# Myo1d Unconventional myosin-Id, Mus musculus

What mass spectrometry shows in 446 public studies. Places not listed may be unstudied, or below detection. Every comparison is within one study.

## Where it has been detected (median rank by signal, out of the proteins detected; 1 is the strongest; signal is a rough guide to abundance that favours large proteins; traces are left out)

- mesangial cells | rank 21 of 3500 (1 study)
- glomeruli | rank 48 of 9700 (1 study)
- colon epithelium (Mus musculus with Citrobacter rodentium) | rank 54 of 6300 (1 study)
- kidney glomerulus | rank 160 of 8800 (1 study)
- colon epithelial cells | rank 170 of 4700 (5 studies, 93 to 2300)
- forebrain | rank 220 of 7600 (1 study)
- gastric epithelial cells | rank 190 of 4400 (1 study)
- large intestine | rank 280 of 7300 (1 study)
- proximal colon | rank 270 of 5900 (1 study)
- alveolar type 2 cells | rank 220 of 3700 (1 study)
- distal colon | rank 280 of 6000 (1 study)
- ventral tegmental area | rank 280 of 3200 (1 study)
- cortical astrocytes | rank 400 of 6500 (1 study)
- glomerulus | rank 330 of 4100 (4 studies, 150 to 650)
- osteoclasts | rank 310 of 3400 (1 study)
- podocytes | rank 410 of 5500 (2 studies, 94 to 720)
- small intestine epithelium | rank 360 of 4200 (2 studies, 200 to 520)
- intestinal epithelial cells | rank 490 of 7300 (1 study)
- thymus | rank 510 of 7900 (2 studies, 160 to 870)
- colon (Mus musculus with Citrobacter rodentium) | rank 450 of 4700 (1 study)
- stomach | rank 590 of 7700 (3 studies, 400 to 1500)
- lung | rank 500 of 5400 (20 studies, middle half 360 to 910)
- cecum | rank 450 of 4200 (1 study)
- thalamus | rank 510 of 5200 (2 studies, 210 to 800)
- small intestine | rank 550 of 6000 (2 studies, 260 to 840)
- intestinal villus | rank 240 of 1000 (1 study)
- intestinal organoids | rank 500 of 4600 (3 studies, 310 to 960)
- glomerular endothelial cells | rank 470 of 4000 (1 study)
- intestinal crypts | rank 480 of 3800 (2 studies, 460 to 500)
- jejunum | rank 570 of 4500 (4 studies, 92 to 770)
- circle of Willis | rank 550 of 4000 (1 study)
- ileum | rank 350 of 1600 (3 studies, 210 to 710)
- aorta | rank 590 of 4400 (3 studies, 220 to 1400)
- cortical thymic epithelial cells | rank 500 of 2900 (1 study)
- quadriceps muscle | rank 520 of 3100 (1 study)
- intestine | rank 730 of 6000 (4 studies, 530 to 1300)
- liver sinusoidal endothelial cells | rank 770 of 6500 (1 study)
- spinal cord | rank 540 of 3300 (6 studies, 320 to 2300)
- colon | rank 560 of 3400 (11 studies, middle half 410 to 1100)
- gonadal adipose tissue | rank 780 of 6400 (1 study)
- LM3 cells | rank 840 of 5800 (1 study)
- colon enterocytes | rank 430 of 1500 (1 study)
- colon absorptive progenitor cells | rank 450 of 1600 (1 study)
- frontal cortex | rank 830 of 5400 (2 studies, 330 to 1300)
- lymph node fibroblastic reticular cells | rank 610 of 2800 (1 study)
- thoracic aorta | rank 1000 of 7900 (1 study)
- dorsal root ganglion | rank 1100 of 7900 (3 studies, 640 to 1600)
- RAW264.7 cells (Mus musculus with Streptococcus suis) | rank 670 of 2800 (1 study)
- MEF cells | rank 910 of 5100 (1 study)
- hypothalamus | rank 1000 of 6200 (6 studies, 92 to 2500)
- brain | rank 980 of 5800 (33 studies, middle half 560 to 1800)
- kidney tubules | rank 1000 of 6100 (2 studies, 960 to 1100)
- blood basophils | rank 790 of 3700 (1 study)
- muscle | rank 780 of 3500 (1 study)
- blood myeloid cells | rank 1000 of 6000 (1 study)
- feces (microbial community with Mus musculus) | rank 380 of 750 (1 study)
- pericytes | rank 990 of 5000 (1 study)
- aortic root | rank 700 of 2400 (1 study)
- tendon | rank 780 of 3000 (2 studies, 730 to 820)
- colonic mucus | rank 560 of 1500 (1 study)
- striatum | rank 1000 of 4900 (10 studies, middle half 780 to 1300)
- NIH-3T3 cells | rank 1100 of 5700 (5 studies, 230 to 3400)
- colon crypt stem cells | rank 600 of 1600 (1 study)
- tenocytes | rank 1200 of 6200 (1 study)
- sciatic nerve | rank 1200 of 6700 (4 studies, 800 to 1800)
- iKras PDAC cells | rank 1100 of 5100 (1 study)
- Y1 cells | rank 890 of 3400 (1 study)
- skin | rank 1200 of 5400 (2 studies, 900 to 1400)
- kidney | rank 1200 of 5500 (22 studies, middle half 820 to 1700)
- ileum (Mus musculus with Schistosoma mansoni) | rank 530 of 1100 (1 study)
- epididymal white adipose tissue | rank 1200 of 5500 (4 studies, 990 to 2300)
- cecal submucosal edema | rank 770 of 2100 (1 study)
- middle cerebral artery | rank 560 of 1100 (1 study)
- colon secretory progenitor cells | rank 580 of 1100 (1 study)
- IMG microglial cells | rank 1600 of 7700 (2 studies, 230 to 2900)
- ventral mesencephalon | rank 690 of 1500 (1 study)
- feces | rank 570 of 990 (1 study)
- type II pneumocytes | rank 750 of 1600 (1 study)
- corpus callosum | rank 1300 of 5100 (2 studies, 630 to 2100)
- cerebellum | rank 1300 of 4500 (10 studies, middle half 1100 to 1600)
- lung fibroblasts | rank 1600 of 7100 (1 study)
- visceral adipose tissue | rank 1500 of 6300 (2 studies, 1200 to 1800)
- pancreatic cancer organoids | rank 1400 of 5100 (1 study)
- diaphragm | rank 1500 of 6100 (1 study)
- cardiac endothelial cells | rank 920 of 2100 (1 study)
- lung neutrophils | rank 1300 of 4000 (2 studies, 680 to 1900)
- fibroblasts | rank 1600 of 6400 (2 studies, 460 to 2800)
- medial forebrain bundle | rank 780 of 1500 (1 study)
- Paneth cells | rank 1400 of 4600 (1 study)
- hepatocytes | rank 1800 of 7100 (2 studies, 1400 to 2200)
- lung tumor | rank 1500 of 5000 (2 studies, 1000 to 2000)
- TtT/GF cells | rank 950 of 2000 (1 study)
- pancreas | rank 1900 of 7400 (2 studies, 1200 to 2500)
- cerebral cortex | rank 1600 of 5600 (12 studies, middle half 920 to 3200)
- subcutaneous adipose tissue | rank 1700 of 6200 (2 studies, 1200 to 2200)
- Paneth cells (Mus musculus with Salmonella enterica) | rank 1500 of 4600 (1 study)
- paw skin | rank 1800 of 6900 (2 studies, 910 to 2700)
- cardiomyocytes | rank 1600 of 5800 (2 studies, 980 to 2300)
- BV-2 cells | rank 1700 of 6200 (3 studies, 1600 to 3300)
- ear dermis | rank 970 of 2000 (1 study)
- superior mesenteric artery | rank 1100 of 2400 (1 study)
- testis | rank 1800 of 6600 (6 studies, 1500 to 4200)
- caudate putamen | rank 850 of 1500 (1 study)
- AML12 cells | rank 1700 of 5800 (2 studies, 1300 to 2100)
- small mesenteric artery | rank 730 of 1100 (1 study)
- embryonic fibroblasts | rank 1800 of 6500 (16 studies, middle half 1100 to 2300)
- muscle stem cells | rank 1700 of 5900 (2 studies, 1600 to 1900)
- immortalized bone marrow-derived macrophages | rank 1700 of 5700 (2 studies, 560 to 2900)
- spleen | rank 2000 of 7500 (9 studies, middle half 1000 to 3700)
- olfactory bulb | rank 1700 of 5200 (2 studies, 1500 to 1800)
- bEnd.3 cells | rank 1700 of 5300 (2 studies, 1300 to 2100)
- pancreatic cancer cells | rank 2000 of 7100 (1 study)
- mini-oocytes | rank 1800 of 6000 (1 study)
- cerebral microvessels | rank 1200 of 2300 (1 study)
- muscle-tendon junction | rank 1400 of 3400 (1 study)
- reprogrammed hepatocytes | rank 1500 of 3800 (1 study)
- hippocampus | rank 1700 of 4500 (31 studies, middle half 1100 to 2000)
- pancreatic islets | rank 2300 of 8400 (3 studies, 2300 to 4100)
- adipose tissue | rank 2100 of 6500 (1 study)
- gonadal white adipocytes | rank 2300 of 7600 (1 study)
- hepatoma cells | rank 2500 of 8600 (1 study)
- skin fibroblasts | rank 1900 of 5400 (1 study)
- skeletal muscle | rank 1700 of 3800 (5 studies, 1300 to 5200)
- kidney medullary cells | rank 1800 of 4200 (1 study)
- hippocampal graft (Homo sapiens with Mus musculus) | rank 2400 of 7600 (1 study)
- cortex | rank 2100 of 5400 (2 studies, 1300 to 2800)
- bone marrow | rank 2400 of 7600 (2 studies, 630 to 4300)
- brain endothelial cells | rank 1800 of 4300 (5 studies, 830 to 2800)
- kidney (Mus musculus with Mouse kidney parvovirus) | rank 1300 of 2100 (1 study)
- heart | rank 2000 of 4900 (14 studies, middle half 1600 to 2700)
- full-grown oocytes | rank 1900 of 4200 (1 study)
- liver | rank 2200 of 5600 (54 studies, middle half 1600 to 3000)
- C2C12 cells | rank 2500 of 7200 (1 study)
- back skin dermis | rank 1300 of 1900 (1 study)
- soleus muscle | rank 2100 of 4900 (4 studies, 1300 to 3000)
- preCFU-E bone marrow progenitors | rank 2000 of 4400 (1 study)
- astrocytes | rank 2400 of 6200 (1 study)
- liver endothelial cells | rank 2000 of 4100 (1 study)
- mIMCD-3 cells | rank 2200 of 5100 (2 studies, 2000 to 2500)
- ovary | rank 2600 of 6900 (2 studies, 1800 to 3400)
- prostate | rank 1700 of 3100 (2 studies, 1700 to 1800)
- prefrontal cortex | rank 2400 of 5600 (4 studies, 480 to 3000)
- small cell lung cancer cells | rank 2400 of 5700 (1 study)
- sperm | rank 2200 of 4600 (2 studies, 1000 to 3300)
- reticulocytes | rank 1600 of 2500 (1 study)
- Purkinje cells | rank 1700 of 2600 (1 study)
- nucleus pulposus | rank 2200 of 4300 (1 study)
- peritoneal mast cells | rank 2400 of 4700 (1 study)
- brown adipose tissue | rank 2700 of 6000 (4 studies, 1100 to 4100)
- forepaw | rank 2100 of 3500 (1 study)
- GT1-7 cells | rank 2400 of 4200 (1 study)
- left ventricle | rank 2600 of 5000 (2 studies, 2400 to 2700)
- BMA3.1A7 cells | rank 2700 of 5500 (1 study)
- fetal liver HSPCs | rank 2100 of 3300 (1 study)
- bone marrow neutrophils | rank 2400 of 4200 (1 study)
- submandibular gland | rank 2400 of 3900 (1 study)
- sublingual gland | rank 2400 of 3900 (1 study)
- bone marrow-derived macrophages | rank 3100 of 6400 (2 studies, 2000 to 4100)
- cardiac outflow tract | rank 3100 of 6200 (1 study)
- calvarial osteoblasts | rank 2800 of 4800 (1 study)
- RAW264.7 cells | rank 3000 of 5300 (3 studies, 2700 to 3200)
- C2C12 myotubes | rank 3200 of 5400 (2 studies, 1800 to 4700)
- midbrain | rank 3200 of 5100 (1 study)
- cultured microglia | rank 3900 of 7000 (1 study)
- MIN6 cells | rank 4200 of 8300 (1 study)
- microglia | rank 3800 of 6300 (5 studies, 1200 to 4500)
- subcutaneous white adipose tissue | rank 3700 of 6100 (3 studies, 920 to 3800)
- Hepa 1-6 cells | rank 4700 of 7800 (1 study)
- pelvis | rank 4200 of 6100 (1 study)
- spermatocytes | rank 4600 of 7000 (1 study)
- mast cells | rank 4600 of 6600 (1 study)
- CD4+ T cells | rank 4800 of 7100 (1 study)
- retina | rank 4900 of 7300 (1 study)

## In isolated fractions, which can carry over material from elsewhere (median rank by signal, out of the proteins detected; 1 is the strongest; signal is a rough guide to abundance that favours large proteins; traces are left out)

- spinal cord, insoluble fraction | rank 47 of 3800 (1 study)
- brain, myelin | rank 36 of 840 (4 studies, 8 to 140)
- placenta, extracellular vesicles | rank 49 of 1200 (1 study)
- intestinal organoids, mitochondria | rank 77 of 2700 (1 study)
- lung, extracellular vesicles | rank 81 of 2600 (1 study)
- dermal microvascular endothelial cells, extracellular vesicles | rank 100 of 3300 (1 study)
- lung, integral membranes | rank 83 of 2200 (1 study)
- brain and spinal cord, myelin | rank 150 of 4400 (1 study)
- MH-S cells, extracellular vesicles | rank 150 of 4300 (1 study)
- intestine, integral membranes | rank 110 of 1900 (1 study)
- tail tendon, high salt/SDS extract | rank 85 of 1100 (1 study)
- MC3T3-E1 cells, matrix vesicles | rank 120 of 1600 (1 study)
- pancreas, extracellular matrix-enriched fraction | rank 110 of 1200 (1 study)
- brain, membranes | rank 260 of 3900 (3 studies, 130 to 590)
- cerebral cortex, synaptoneurosomes | rank 510 of 8600 (1 study)
- brain microvessels, microvascular fragments | rank 700 of 9100 (1 study)
- lung, nuclear extract | rank 700 of 7400 (1 study)
- forebrain, integral membranes | rank 380 of 1900 (1 study)
- kidney, integral membranes | rank 380 of 1700 (1 study)
- striatum, synaptosomes | rank 860 of 7800 (1 study)
- brain, synaptic vesicles | rank 580 of 3100 (1 study)
- lung, insoluble fraction | rank 470 of 2000 (1 study)
- bone marrow, membranes | rank 990 of 8500 (1 study)
- lung, soluble fraction | rank 530 of 1900 (1 study)
- brain endothelial cells, extracellular vesicles | rank 880 of 4900 (1 study)
- brain, extracellular vesicles | rank 800 of 3700 (1 study)
- tail tendon, soluble fraction | rank 690 of 2600 (1 study)
- synaptosomes | rank 760 of 3000 (1 study)
- hippocampus, synaptosomes | rank 1400 of 8100 (1 study)
- primary myoblasts, cytoplasm | rank 1100 of 3800 (1 study)
- cerebral cortex, synaptosomes | rank 1700 of 8100 (1 study)
- C2C12 cells, nucleus | rank 1700 of 5800 (1 study)
- kidney, nuclear extract | rank 2100 of 7200 (1 study)

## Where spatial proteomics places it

- plasma membrane | liver, E14TG2a cells

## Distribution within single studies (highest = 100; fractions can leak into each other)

- mesangial cells 100, podocytes 25, glomerular endothelial cells 5
- brain 100, kidney 65, liver 29
- intestinal villus 100, intestinal crypt (Paneth cell-enriched) 21, intestinal smooth muscle 10
- tendon 100, muscle-tendon junction 29, skeletal muscle 9
- cerebellum 100, hippocampus 49, cerebral cortex 37
- brain 100, kidney 86, liver 53
- lung 100, large intestine 69, stomach 55, small intestine 54, down to heart 9
- fractions of neural stem cells: cytosol 100, nucleus 40, whole 36
- septum 100, tectum 95, striatum 95, cerebellum 52, down to olfactory bulb 33
- fractions of 4T1 cells: large extracellular vesicles 100, blebbisomes 75, small extracellular vesicles 56, motile vesicles 48, down to 2800 g pellet 32

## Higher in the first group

- obese vs lean mice, ultracentrifugation-isolated AdEVs, in adipocyte-derived extracellular vesicles from epididymal white adipose tissue of male C57BL/6J mice, isolated by ultracentrifugation: 1.6x (n=4)
- Compound 27 Elovl1 inhibitor (5 days) vs vehicle, in cytoplasmic fraction of bone marrow cells from INR leukemic mice co-cultured with bone marrow endothelial cells: 1.7x (n=3)
- 3 months vs 1 month old, wild type, in crude synaptic vesicle fraction from brains of mice: 1.9x (n=3)
- high-fat diet vs normal chow diet, in interscapular brown adipose tissue of mice: 1.6x (n=4)
- Zbed6 knockout vs wild type, in C2C12 mouse myoblast cells: 1.8x
- 24 h starvation vs untreated, in cultured Kras-driven mouse cancer cells (PMXS vector control line): 1.5x (n=3)
- Lsd1 knockout vs wild type, in mouse CCE embryonic stem cells: 2x (n=4)
- CCDC134 knockout vs control sgRen, in Hoxb8-immortalized myeloid progenitors from C57BL/6 mice differentiated into macrophages in culture: 1.5x (n=4)
- Kdm5b knockout pool vs wild type, in immortalized adult-derived mouse microglial (IMG) cells: 2.1x (n=3)
- Kdm5b knockout pool vs wild type, both with LPS for 24 h, in immortalized adult-derived mouse microglial (IMG) cells: 1.7x (n=3)
- differentiated enterocyte-like state (Wnt inhibition with IWP-2) vs crypt-like state (Wnt stimulation with CHIR99021), in mini-gut organoids grown from mouse Lgr5+ intestinal stem cells in Matrigel: 1.7x (n=3)
- differentiated (Wnt inhibition, IWP-2) vs crypt-like (Wnt stimulation, CHIR99021), in mini-gut organoids grown in Matrigel from mouse Lgr5+ intestinal stem cells: 1.7x (n=3)
- unilateral ureteral obstruction vs sham operation, in kidney of adult mice: 12x (n=5)
- 4 weeks vs 1 week of age, in kidney of C57BL/6J mice: 1.7x (n=10)
- SEKI melanoma xenograft cachexia vs tumour-free controls, females, in liver of BALB/c nude mice: 1.4x (n=2)
- long-acting glucagon analogue vs vehicle, chow diet, in liver of mice: 1.9x (n=4)
- 32 °C vs 37 °C, both in 350 mOsm/l medium, in quiescent primary lung fibroblasts from mice, grown to confluence in culture: 2.6x (n=2)
- IgE and IL-33 vs untreated, in cultured primary mouse mast cells: 2.3x (n=4)
- osmotic stress (sucrose 450 mosm/L, 24 h) vs control medium, both mock transfected, in mouse embryonic fibroblast (MEF) cells: 1.6x (n=5)
- 14-week-old vs 4-week-old females, in sciatic nerve of C57BL/6J mice: 2.1x (n=3)
- zygotene vs leptotene spermatocytes, in sorted male germ cells from mouse testis: 3.1x (n=3)
- smooth muscle-specific LRP1 knockout vs wild type, in superior mesenteric artery of 14-week-old mice: 1.8x (n=4)
- Mov10l1 conditional knockout vs littermate control, in testes of adult mice: 2.1x (n=5)
- NHWD870 (4 mg/kg, 3 weeks) vs untreated, in testis of six-week-old male C57 mice: 1.4x (n=3)

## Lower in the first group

- anti-CD40 + IL-4 (40 h) vs naive, in B cells purified from lymph nodes of adult C57BL/6 mice: 1.8x (n=3)
- anti-IgM + anti-CD40 + IL-4 (40 h) vs naive, in B cells purified from lymph nodes of adult C57BL/6 mice: 2x (n=3)
- anti-IgM + IL-4 (40 h) vs naive, in B cells purified from lymph nodes of adult C57BL/6 mice: 2.6x (n=3)
- FOXO inhibitor vs none, both under mTOR inhibitor for 2 days, in single pre-implantation mouse embryos: 1.8x (n=5)
- FOXO inhibitor vs none, both under mTOR inhibitor for 5 days, in single pre-implantation mouse embryos: 1.6x (n=4)
- FOXO inhibitor vs none, both with L-carnitine under mTOR inhibitor for 5 days, in single pre-implantation mouse embryos: 2.2x (n=5)
- Clpp knockout vs control, both with non-targeting siRNA, in immortalized mouse embryonic fibroblasts: quantified only in control (n=3)
- Lonp1 siRNA knockdown (48 h) vs non-targeting siRNA, in immortalized mouse embryonic fibroblasts: quantified only in control (n=3)
- Clpp knockout plus Lonp1 knockdown vs control, in immortalized mouse embryonic fibroblasts: quantified only in control (n=3)
- wild-type LSD1 rescue vs Lsd1 knockout, in mouse CCE embryonic stem cells: 2.1x (n=4)
- medium from Atg7 knockout adipocytes vs medium from wild type adipocytes, both on high-fat diet, in medium conditioned for 24 h by gonadal white adipose tissue adipocytes from high-fat-diet-fed mice: 2.6x (n=4)
- 6-AN/Cys@ZIF-8 (24 h) vs untreated, in mouse Hepa1-6 hepatoma cells: 1.9x (n=4)
- DEN-induced tumor vs saline-treated liver, in mitochondria isolated from liver of adult C3H/HeJ mice: 1.8x (n=8)
- Apc/Smad4 intestinal cancer cachexia vs wild-type littermates, females, in liver of C57BL/6N-background mice: 1.4x (n=2)
- Apc/Smad4 intestinal cancer cachexia vs wild-type littermates, males, in liver of C57BL/6N-background mice: 1.4x (n=2)
- bleomycin vs saline, in Vcan heterozygous mice, in lung tissue of mice: 1.7x (n=3)
- low arginine vs normal arginine medium, both with DMSO, in mouse MBEC4 brain microvascular endothelial cells: 1.6x (n=3)
- day 21 vs day 7 of osteogenic differentiation, in matrix vesicles isolated from extracellular matrix of MC3T3-E1 mouse osteoblast cultures: 1.7x (n=3)
- valinomycin vs vehicle, in mouse NIH-3T3 fibroblasts: 1.8x (n=3)
- Maea conditional knockout (Vav1-Cre) vs wild type, in sorted blood reticulocytes of mice: 1.3x (n=2)
- spared nerve injury vs sham surgery, 14 days after, in sciatic nerve of 4-week-old male mice: 1.6x (n=6)
- early diplotene vs late pachytene spermatocytes, in sorted male germ cells from mouse testis: 8.9x (n=3)

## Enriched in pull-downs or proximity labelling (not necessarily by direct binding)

- HDAC6 pull-down in wild-type vs HDAC6 knockout cells, both infected with influenza A virus, in anti-HDAC6 pull-downs from mouse fibroblast cells: 110x (n=3)
- TRF2 ChIP vs IgG ChIP, in ChIP pull-downs of crosslinked chromatin from mouse liver: 2.4x (n=4)
- BMAL1 pull-down vs IgG control, with benzonase, in benzonase-treated chromatin immunoprecipitates from formaldehyde-crosslinked liver of C57BL/6N mice: 3x (n=4)
- 3XFLAG-YAP pull-down vs 3XFLAG-Ruby pull-down, in anti-FLAG pull-downs from conditionally immortalized mouse podocytes (hsMPs) expressing 3XFLAG-tagged protein: quantified only in YAP bait (n=5)
- 3XFLAG-TAZ pull-down vs 3XFLAG-Ruby pull-down, in anti-FLAG pull-downs from conditionally immortalized mouse podocytes (hsMPs) expressing 3XFLAG-tagged protein: quantified only in TAZ bait (n=5)

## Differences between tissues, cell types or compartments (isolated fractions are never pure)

- MoVes vs large EVs, in extracellular vesicles from mouse 4T1 breast cancer cells: 2.4x lower (n=3)
- brain capillary fraction vs whole brain lysate, in Mus musculus: 2.4x higher (n=4)
- isolated brain endothelial cells vs full brain tissue, in Mus musculus: 1.5x higher (n=4)
- GFP-positive interneurons vs GFP-negative cells, both sham, in Mus musculus: 2.8x higher (n=6)
- dorsal spinal cord vs dorsal root ganglia, in Mus musculus: 1.7x higher (n=6)
- crypt region (Paneth cell-enriched) vs villi, in laser-capture microdissected regions of mouse small intestine: 4.7x lower (n=3)
- kidney vs brain, in Mus musculus: 1.6x lower (n=2)
- kidney vs liver, ZT4, in Mus musculus nuclear extract: 1.8x higher (n=3)
- kidney vs liver, ZT10, in Mus musculus nuclear extract: 3.6x higher (n=3)
- liver vs brain, in Mus musculus: 3.5x lower (n=2)
- liver vs brain, in Mus musculus: 1.9x lower (n=2)
- lung vs liver, ZT7, in Mus musculus nuclear extract: 6x higher (n=3)
- lung vs liver, ZT10, in Mus musculus nuclear extract: 8.7x higher (n=3)
- mesangial cells vs endothelial cells, in Mus musculus: 20x higher (n=5)
- nucleus vs cytosol, in mouse neural stem cells: 2.5x lower (n=4)
- sorted mast cells vs total peritoneal exudate cells, in Mus musculus: 7.5x higher (n=6)
- podocytes vs endothelial cells, in Mus musculus: 5.1x higher (n=5)
- preCFU-E vs preMegE, both wild type, in Mus musculus: 2.6x higher (n=3)
- epithelial cell-enriched fraction vs whole jejunum tissue, in Mus musculus: 1.7x higher (n=9)
- tendon vs central muscle, in soleus muscle of mice, dissected into parts: 9.9x higher (n=4)
- tendon vs muscle-tendon junction, in soleus muscle of mice, dissected into parts: 3.3x higher (n=4)

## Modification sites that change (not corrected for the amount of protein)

- S6 phosphorylation (Q5SYD0): human ULK1 re-expression vs vector control, both starved in HBSS, in ULK1/ULK2 double knockout mouse embryonic fibroblasts: 14x higher (n=5)
- Y435 phosphotyrosine (Q5SYD0): Fgfr2 lacking exon 18 vs full-length Fgfr2, in mouse NMuMG mammary epithelial cells stably expressing the indicated construct: 4.5x higher (n=3)